Title: sqor (Hypothetical LOC548362) in Xenopus tropicalis [Q5HZC5]

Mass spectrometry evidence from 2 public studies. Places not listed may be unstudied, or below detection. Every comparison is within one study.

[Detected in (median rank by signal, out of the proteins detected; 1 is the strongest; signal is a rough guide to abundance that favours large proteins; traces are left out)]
- toe tip: rank 700 of 2300 (1 study)
- back skin: rank 720 of 2100 (1 study)
- toe tip with claw: rank 830 of 2100 (1 study)

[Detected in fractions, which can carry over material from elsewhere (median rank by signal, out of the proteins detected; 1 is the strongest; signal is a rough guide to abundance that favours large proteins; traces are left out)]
- skin, stratum corneum: rank 230 of 1200 (1 study)